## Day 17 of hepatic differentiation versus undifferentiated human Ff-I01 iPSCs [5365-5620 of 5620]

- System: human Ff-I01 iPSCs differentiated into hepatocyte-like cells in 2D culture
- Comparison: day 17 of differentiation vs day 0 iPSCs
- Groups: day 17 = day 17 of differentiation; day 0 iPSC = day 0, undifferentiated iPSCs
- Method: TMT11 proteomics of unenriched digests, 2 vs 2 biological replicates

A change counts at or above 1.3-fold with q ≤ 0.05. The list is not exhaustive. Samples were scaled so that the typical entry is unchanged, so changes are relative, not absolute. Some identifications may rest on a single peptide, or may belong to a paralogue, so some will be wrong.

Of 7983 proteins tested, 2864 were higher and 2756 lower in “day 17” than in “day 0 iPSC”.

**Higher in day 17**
THOC5 (THO complex subunit 5): 1.7x, 2/2 agree; THOC1 (THO complex subunit 1): 1.7x, 2/2 agree; ERO1A (ERO1-like protein alpha): 1.7x, 2/2 agree; PGM1 (Phosphoglucomutase-1): 1.7x, 2/2 agree; MRPL21 (Large ribosomal subunit protein bL21m): 1.7x, 2/2 agree; LDLR (Low-density lipoprotein receptor): 1.7x, 2/2 agree; MIEN1 (Migration and invasion enhancer 1): 1.7x, 2/2 agree; PKN2 (Serine/threonine-protein kinase N2): 1.7x, 2/2 agree.
MRPL9 (Large ribosomal subunit protein bL9m): 1.7x, 2/2 agree; MRPS2 (Small ribosomal subunit protein uS2m): 1.7x, 2/2 agree; PALM3 (Paralemmin-3): 1.7x, 2/2 agree; MRPL37 (Large ribosomal subunit protein mL37): 1.7x, 2/2 agree; MED12 (Mediator of RNA polymerase II transcription subunit 12): 1.7x, 2/2 agree; EPS8L1 (Epidermal growth factor receptor kinase substrate 8-like protein 1): 1.7x, 2/2 agree; ANKLE2 (Ankyrin repeat and LEM domain-containing protein 2): 1.7x, 2/2 agree; MRPL47 (Large ribosomal subunit protein uL29m): 1.7x, 2/2 agree.
FIS1 (Mitochondrial fission 1 protein): 1.7x, 2/2 agree; AHCTF1 (Protein ELYS): 1.7x, 2/2 agree; SIRT3 (NAD-dependent protein deacetylase sirtuin-3, mitochondrial): 1.7x, 2/2 agree; THOC2 (THO complex subunit 2): 1.7x, 2/2 agree; INTS6 (Integrator complex subunit 6): 1.7x, 2/2 agree; ZC3HAV1 (Zinc finger CCCH-type antiviral protein 1): 1.7x, 2/2 agree; MCU (Calcium uniporter protein, mitochondrial): 1.7x, 2/2 agree; ATP6V1D (V-type proton ATPase subunit D): 1.7x, 2/2 agree.
TRA2A (Transformer-2 protein homolog alpha): 1.7x, 2/2 agree; MEAK7 (MTOR-associated protein MEAK7): 1.7x, 2/2 agree; MRPL2 (Large ribosomal subunit protein uL2m): 1.7x, 2/2 agree; ATP5PO (ATP synthase peripheral stalk subunit OSCP, mitochondrial): 1.7x, 2/2 agree; ARFGAP1 (ADP-ribosylation factor GTPase-activating protein 1): 1.7x, 2/2 agree; CFL2 (Cofilin-2): 1.7x, 2/2 agree; GPC1 (Glypican-1): 1.7x, 2/2 agree; PPIE (Peptidyl-prolyl cis-trans isomerase E): 1.7x, 2/2 agree.
ATP6V1C1 (V-type proton ATPase subunit C 1): 1.7x, 2/2 agree; BSG (Basigin): 1.7x, 2/2 agree; SURF6 (Surfeit locus protein 6): 1.7x, 2/2 agree; PTPN9 (Tyrosine-protein phosphatase non-receptor type 9): 1.7x, 2/2 agree; SBF1 (Myotubularin-related protein 5): 1.7x, 2/2 agree; MRPL28 (39S ribosomal protein L28, mitochondrial): 1.6x, 2/2 agree; SLU7 (Pre-mRNA-splicing factor SLU7): 1.6x, 2/2 agree; ZDHHC13 (Palmitoyltransferase ZDHHC13): 1.6x, 2/2 agree.
POLDIP3 (Polymerase delta-interacting protein 3): 1.6x, 2/2 agree; NOP2 (28S rRNA (cytosine(4447)-C(5))-methyltransferase): 1.6x, 2/2 agree; MRPL43 (39S ribosomal protein L43, mitochondrial): 1.6x, 2/2 agree; CCDC127 (Coiled-coil domain-containing protein 127): 1.6x, 2/2 agree; DHRS2 (Dehydrogenase/reductase SDR family member 2, mitochondrial): 1.6x, 2/2 agree; COQ9 (Ubiquinone biosynthesis protein COQ9, mitochondrial): 1.6x, 2/2 agree; VSNL1 (Visinin-like protein 1): 1.6x, 2/2 agree; MRM3 (rRNA methyltransferase 3, mitochondrial): 1.6x, 2/2 agree.
PHF2 (Lysine-specific demethylase PHF2): 1.6x, 2/2 agree; MRPS9 (Small ribosomal subunit protein uS9m): 1.6x, 2/2 agree; SCAMP1 (Secretory carrier-associated membrane protein 1): 1.6x, 2/2 agree; GTF2H3 (General transcription factor IIH subunit 3): 1.6x, 2/2 agree; HSPA6 (Heat shock 70 kDa protein 6): 1.6x, 2/2 agree; TRIM25 (E3 ubiquitin/ISG15 ligase TRIM25): 1.6x, 2/2 agree; SAMM50 (Sorting and assembly machinery component 50 homolog): 1.6x, 2/2 agree; ARMCX2 (Armadillo repeat-containing X-linked protein 2): 1.6x, 2/2 agree.
TCF25 (Ribosome quality control complex subunit TCF25): 1.6x, 2/2 agree; FAM234A (Protein FAM234A): 1.6x, 2/2 agree; DKC1 (H/ACA ribonucleoprotein complex subunit DKC1): 1.6x, 2/2 agree; RBM15 (RNA-binding protein 15): 1.6x, 2/2 agree; HSD17B8 ((3R)-3-hydroxyacyl-CoA dehydrogenase): 1.6x, 2/2 agree; SAFB2 (Scaffold attachment factor B2): 1.6x, 2/2 agree; EPHB4 (Ephrin type-B receptor 4): 1.6x, 2/2 agree; CAMK2G (Calcium/calmodulin-dependent protein kinase type II subunit gamma): 1.6x, 2/2 agree.
ZBTB10 (Zinc finger and BTB domain-containing protein 10): 1.6x, 2/2 agree; FARS2 (Phenylalanine--tRNA ligase, mitochondrial): 1.6x, 2/2 agree; TOMM6 (Mitochondrial import receptor subunit TOM6 homolog): 1.6x, 2/2 agree; TIMM23 (Mitochondrial import inner membrane translocase subunit Tim23): 1.6x, 2/2 agree; EXTL2 (Exostosin-like 2): 1.6x, 2/2 agree; VPS45 (Vacuolar protein sorting-associated protein 45): 1.6x, 2/2 agree; LARP4B (La-related protein 4B): 1.6x, 2/2 agree; NHP2 (H/ACA ribonucleoprotein complex subunit 2): 1.6x, 2/2 agree.
MRPL38 (Large ribosomal subunit protein mL38): 1.6x, 2/2 agree; MGRN1 (E3 ubiquitin-protein ligase MGRN1): 1.6x, 2/2 agree; GUF1 (Translation factor GUF1, mitochondrial): 1.6x, 2/2 agree; MRPL33 (Large ribosomal subunit protein bL33m): 1.6x, 2/2 agree; SEC24C (Protein transport protein Sec24C): 1.6x, 2/2 agree; RBM7 (RNA-binding protein 7): 1.6x, 2/2 agree; EPN1 (Epsin-1): 1.6x, 2/2 agree; ZNF593 (Zinc finger protein 593): 1.6x, 2/2 agree.
HNRNPH2 (Heterogeneous nuclear ribonucleoprotein H2): 1.6x, 2/2 agree; RALY (RNA-binding protein Raly): 1.6x, 2/2 agree; MALSU1 (Mitochondrial assembly of ribosomal large subunit protein 1): 1.6x, 2/2 agree; PLS3 (Plastin-3): 1.6x, 2/2 agree; MTX2 (Metaxin-2): 1.6x, 2/2 agree; CHD2 (Chromodomain-helicase-DNA-binding protein 2): 1.6x, 2/2 agree; FDFT1 (Squalene synthase): 1.6x, 2/2 agree; MRPL16 (Large ribosomal subunit protein uL16m): 1.6x, 2/2 agree.
STX16 (Syntaxin-16): 1.6x, 2/2 agree; MRPL20 (Large ribosomal subunit protein bL20m): 1.6x, 2/2 agree; NEDD4L (E3 ubiquitin-protein ligase NEDD4-like): 1.6x, 2/2 agree; PPP1R10 (Serine/threonine-protein phosphatase 1 regulatory subunit 10): 1.6x, 2/2 agree; FOXRED1 (FAD-dependent oxidoreductase domain-containing protein 1): 1.6x, 2/2 agree; LASP1 (LIM and SH3 domain protein 1): 1.6x, 2/2 agree; MICU2 (Calcium uptake protein 2, mitochondrial): 1.6x, 2/2 agree; CCDC22 (Coiled-coil domain-containing protein 22): 1.6x, 2/2 agree.
KIAA1211 (Capping protein inhibiting regulator of actin dynamics): 1.6x, 2/2 agree; MRPL39 (Large ribosomal subunit protein mL39): 1.6x, 2/2 agree; CKB (Creatine kinase B-type): 1.6x, 2/2 agree; NDUFAB1 (Acyl carrier protein, mitochondrial): 1.6x, 2/2 agree; GTPBP10 (GTP-binding protein 10): 1.6x, 2/2 agree; TPD52 (Tumor protein D52): 1.6x, 2/2 agree; HNRNPUL2 (Heterogeneous nuclear ribonucleoprotein U-like protein 2): 1.6x, 2/2 agree; ZC3H14 (Zinc finger CCCH domain-containing protein 14): 1.6x, 2/2 agree.
RXRA (Retinoic acid receptor RXR-alpha): 1.6x, 2/2 agree; PDK3 ([Pyruvate dehydrogenase (acetyl-transferring)] kinase isozyme 3, mitochondrial): 1.6x, 2/2 agree; CHCHD2 (Coiled-coil-helix-coiled-coil-helix domain-containing protein 2): 1.5x, 2/2 agree; CDC42BPB (Serine/threonine-protein kinase MRCK beta): 1.5x, 2/2 agree; KRI1 (Protein KRI1 homolog): 1.5x, 2/2 agree; APOO (Apolipoprotein O): 1.5x, 2/2 agree; METTL17 (Ribosome assembly protein METTL17, mitochondrial): 1.5x, 2/2 agree; ZCCHC8 (Zinc finger CCHC domain-containing protein 8): 1.5x, 2/2 agree.
HOOK2 (Protein Hook homolog 2): 1.5x, 2/2 agree; CAAP1 (Caspase activity and apoptosis inhibitor 1): 1.5x, 2/2 agree; SHTN1 (Shootin-1): 1.5x, 2/2 agree; PRODH (Proline dehydrogenase 1, mitochondrial): 1.5x, 2/2 agree; SLC44A1 (Choline transporter-like protein 1): 1.5x, 2/2 agree; AP1B1 (AP-1 complex subunit beta-1): 1.5x, 2/2 agree; FGFR4 (Fibroblast growth factor receptor 4): 1.5x, 2/2 agree; OPA1 (Dynamin-like GTPase OPA1, mitochondrial): 1.5x, 2/2 agree.
GLS (Glutaminase kidney isoform, mitochondrial): 1.5x, 2/2 agree; SCYL1 (N-terminal kinase-like protein): 1.5x, 2/2 agree; GATB (Glutamyl-tRNA(Gln) amidotransferase subunit B, mitochondrial): 1.5x, 2/2 agree; ERAP1 (Endoplasmic reticulum aminopeptidase 1): 1.5x, 2/2 agree; ADD1 (Alpha-adducin): 1.5x, 2/2 agree; DHTKD1 (2-oxoadipate dehydrogenase complex component E1): 1.5x, 2/2 agree; GULP1 (PTB domain-containing engulfment adapter protein 1): 1.5x, 2/2 agree; VPS26A (Vacuolar protein sorting-associated protein 26A): 1.5x, 2/2 agree.
PTPRA (Receptor-type tyrosine-protein phosphatase): 1.5x, 2/2 agree; CYCS (Cytochrome c): 1.5x, 2/2 agree; TRAP1 (Heat shock protein 75 kDa, mitochondrial): 1.5x, 2/2 agree; SLC16A1 (Monocarboxylate transporter 1): 1.5x, 2/2 agree; VPS11 (Vacuolar protein sorting-associated protein 11 homolog): 1.5x, 2/2 agree; PTGES2 (Prostaglandin E synthase 2): 1.5x, 2/2 agree; NAPA (Alpha-soluble NSF attachment protein): 1.5x, 2/2 agree; MRPL3 (39S ribosomal protein L3, mitochondrial): 1.5x, 2/2 agree.
ZNF638 (Zinc finger protein 638): 1.5x, 2/2 agree; CDK5RAP2 (CDK5 regulatory subunit-associated protein 2): 1.5x, 2/2 agree; NUDT12 (NAD-capped RNA hydrolase NUDT12): 1.5x, 2/2 agree; UFD1 (Ubiquitin recognition factor in ER-associated degradation protein 1): 1.5x, 2/2 agree; VPS29 (Vacuolar protein sorting-associated protein 29): 1.5x, 2/2 agree; UFSP2 (Ufm1-specific protease 2): 1.5x, 2/2 agree; TAMM41 (Phosphatidate cytidylyltransferase, mitochondrial): 1.5x, 2/2 agree; HMGN1 (Non-histone chromosomal protein HMG-14): 1.5x, 2/2 agree.
MACF1 (Microtubule actin crosslinking factor 1): 1.5x, 2/2 agree; TLN2 (Talin-2): 1.5x, 2/2 agree; OCIAD1 (OCIA domain-containing protein 1): 1.5x, 2/2 agree; BAIAP2 (BAR/IMD domain-containing adapter protein 2): 1.5x, 2/2 agree; ISCA2 (Iron-sulfur cluster assembly 2 homolog, mitochondrial): 1.5x, 2/2 agree; RPL14 (Large ribosomal subunit protein eL14): 1.5x, 2/2 agree; CWC15 (Spliceosome-associated protein CWC15 homolog): 1.5x, 2/2 agree; NOP56 (Nucleolar protein 56): 1.5x, 2/2 agree.
CLTC (Clathrin heavy chain 1): 1.5x, 2/2 agree; COPB2 (Coatomer subunit beta'): 1.5x, 2/2 agree; HNRNPR (Heterogeneous nuclear ribonucleoprotein R): 1.5x, 2/2 agree; DDX3Y (ATP-dependent RNA helicase DDX3Y): 1.4x, 2/2 agree; THRAP3 (Thyroid hormone receptor-associated protein 3): 1.4x, 2/2 agree; NONO (Non-POU domain-containing octamer-binding protein): 1.4x, 2/2 agree; PYM1 (Partner of Y14 and mago): 1.4x, 2/2 agree; OCIAD2 (OCIA domain-containing protein 2): 1.4x, 2/2 agree.
TJP1 (Tight junction protein ZO-1): 1.4x, 2/2 agree; MESD (LRP chaperone MESD): 1.4x, 2/2 agree; RRAS2 (Ras-related protein R-Ras2): 1.4x, 2/2 agree; ZFR (Zinc finger RNA-binding protein): 1.4x, 2/2 agree; KPNA3 (Importin subunit alpha-4): 1.4x, 2/2 agree; TIMM8B (Mitochondrial import inner membrane translocase subunit Tim8 B): 1.4x, 2/2 agree; ERAL1 (GTPase Era, mitochondrial): 1.4x, 2/2 agree; ARFIP1 (Arfaptin-1): 1.4x, 2/2 agree.
ANXA5 (Annexin A5): 1.4x, 2/2 agree; CAPZA2 (F-actin-capping protein subunit alpha-2): 1.4x, 2/2 agree; BCLAF1 (Bcl-2-associated transcription factor 1): 1.4x, 2/2 agree; SAFB (Scaffold attachment factor B1): 1.4x, 2/2 agree; PDLIM5 (PDZ and LIM domain protein 5): 1.4x, 2/2 agree; GYS1 (Glycogen [starch] synthase, muscle): 1.4x, 2/2 agree; IGF2BP2 (Insulin-like growth factor 2 mRNA-binding protein 2): 1.4x, 2/2 agree; STUB1 (E3 ubiquitin-protein ligase CHIP): 1.4x, 2/2 agree.
RBM28 (RNA-binding protein 28): 1.4x, 2/2 agree; CAPZA1 (F-actin-capping protein subunit alpha-1): 1.4x, 2/2 agree; ARPC1A (Actin-related protein 2/3 complex subunit 1A): 1.4x, 2/2 agree; GPX4 (Glutathione peroxidase): 1.4x, 2/2 agree; NME4 (Nucleoside diphosphate kinase): 1.4x, 2/2 agree; CAPZB (F-actin-capping protein subunit beta): 1.3x, 2/2 agree.

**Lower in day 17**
DCTN3 (Dynactin subunit 3): 1.5x, 2/2 agree; RRP12 (RRP12-like protein): 1.5x, 2/2 agree; NOC4L (Nucleolar complex protein 4 homolog): 1.5x, 2/2 agree; SNRPA (U1 small nuclear ribonucleoprotein A): 1.5x, 2/2 agree; KYAT3 (Kynurenine--oxoglutarate transaminase 3): 1.5x, 2/2 agree; INTS11 (Integrator complex subunit 11): 1.5x, 2/2 agree; RBBP5 (Retinoblastoma-binding protein 5): 1.5x, 2/2 agree; MSI1 (RNA-binding protein Musashi homolog 1): 1.5x, 2/2 agree.
DYNLL2 (Dynein light chain 2, cytoplasmic): 1.5x, 2/2 agree; AAK1 (AP2-associated protein kinase 1): 1.5x, 2/2 agree; XRCC1 (DNA repair protein XRCC1): 1.5x, 2/2 agree; PEF1 (Peflin): 1.5x, 2/2 agree; EIF2S3 (Eukaryotic translation initiation factor 2 subunit 3): 1.5x, 2/2 agree; PDCD10 (Programmed cell death protein 10): 1.5x, 2/2 agree; TRAPPC8 (Trafficking protein particle complex subunit 8): 1.5x, 2/2 agree; PDS5A (Sister chromatid cohesion protein PDS5 homolog A): 1.5x, 2/2 agree.
TFIP11 (Tuftelin-interacting protein 11): 1.5x, 2/2 agree; TRNT1 (CCA tRNA nucleotidyltransferase 1, mitochondrial): 1.5x, 2/2 agree; BLVRB (Flavin reductase (NADPH)): 1.5x, 2/2 agree; LPP (Lipoma-preferred partner): 1.5x, 2/2 agree; NUP37 (Nucleoporin Nup37): 1.5x, 2/2 agree; PRKD2 (Serine/threonine-protein kinase D2): 1.5x, 2/2 agree; ALDH7A1 (Alpha-aminoadipic semialdehyde dehydrogenase): 1.5x, 2/2 agree; AKAP13 (A-kinase anchor protein 13): 1.5x, 2/2 agree.
AIDA (Axin interactor, dorsalization-associated protein): 1.5x, 2/2 agree; ROCK2 (Rho-associated protein kinase 2): 1.5x, 2/2 agree; RBM39 (RNA-binding protein 39): 1.5x, 2/2 agree; TRRAP (Transformation/transcription domain-associated protein): 1.5x, 2/2 agree; RPS14 (Small ribosomal subunit protein uS11): 1.5x, 2/2 agree; RPL37A (60S ribosomal protein L37a): 1.5x, 2/2 agree; SUPT6H (Transcription elongation factor SPT6): 1.5x, 2/2 agree; NUP85 (Nuclear pore complex protein Nup85): 1.5x, 2/2 agree.
ILF2 (Interleukin enhancer-binding factor 2): 1.4x, 2/2 agree; NUP160 (Nuclear pore complex protein Nup160): 1.4x, 2/2 agree; NUDT16 (U8 snoRNA-decapping enzyme): 1.4x, 2/2 agree; LSM12 (Protein LSM12): 1.4x, 2/2 agree; NOL10 (Nucleolar protein 10): 1.4x, 2/2 agree; RABEP1 (Rab GTPase-binding effector protein 1): 1.4x, 2/2 agree; INTS9 (Integrator complex subunit 9): 1.4x, 2/2 agree; DHX9 (ATP-dependent RNA helicase A): 1.4x, 2/2 agree.
CTR9 (RNA polymerase-associated protein CTR9 homolog): 1.4x, 2/2 agree; INTS3 (Integrator complex subunit 3): 1.4x, 2/2 agree; MED24 (Mediator of RNA polymerase II transcription subunit 24): 1.4x, 2/2 agree; APPL1 (DCC-interacting protein 13-alpha): 1.4x, 2/2 agree; SF3B1 (Splicing factor 3B subunit 1): 1.4x, 2/2 agree; VASP (Vasodilator-stimulated phosphoprotein): 1.4x, 2/2 agree; PDCD11 (Protein RRP5 homolog): 1.4x, 2/2 agree; BRD3 (Bromodomain-containing protein 3): 1.4x, 2/2 agree.
UTP20 (Small subunit processome component 20 homolog): 1.4x, 2/2 agree; LSM8 (U6 snRNA-associated Sm-like protein LSm8): 1.4x, 2/2 agree; PELP1 (Proline-, glutamic acid- and leucine-rich protein 1): 1.4x, 2/2 agree; ATXN2L (Ataxin-2-like protein): 1.4x, 2/2 agree; TLN1 (Talin-1): 1.4x, 2/2 agree; ILK (Scaffold protein ILK): 1.4x, 2/2 agree; EXOSC10 (Exosome complex component 10): 1.4x, 2/2 agree; DDX3X (ATP-dependent RNA helicase DDX3X): 1.4x, 2/2 agree.
CDC73 (Parafibromin): 1.4x, 2/2 agree; LIG3 (DNA ligase 3): 1.4x, 2/2 agree; RAD50 (DNA repair protein RAD50): 1.4x, 2/2 agree; EIF4A2 (Eukaryotic initiation factor 4A-II): 1.4x, 2/2 agree; SNRPF (Small nuclear ribonucleoprotein F): 1.4x, 2/2 agree; SNRPN (Small nuclear ribonucleoprotein-associated proteins B and B): 1.4x, 2/2 agree; TCOF1 (Treacle protein): 1.4x, 2/2 agree; SEH1L (Nucleoporin SEH1): 1.4x, 2/2 agree.
SNRPG (Small nuclear ribonucleoprotein G): 1.4x, 2/2 agree; SKIC8 (Superkiller complex protein 8): 1.4x, 2/2 agree; SNX2 (Sorting nexin-2): 1.4x, 2/2 agree; PWP1 (Periodic tryptophan protein 1 homolog): 1.4x, 2/2 agree; DHX30 (ATP-dependent RNA helicase DHX30): 1.4x, 2/2 agree; DTYMK (Thymidylate kinase): 1.4x, 2/2 agree; MYCBP (c-Myc-binding protein): 1.4x, 2/2 agree; POLR2A (DNA-directed RNA polymerase II subunit RPB1): 1.3x, 2/2 agree.
SF3B3 (Splicing factor 3B subunit 3): 1.3x, 2/2 agree; EFTUD2 (116 kDa U5 small nuclear ribonucleoprotein component): 1.3x, 2/2 agree.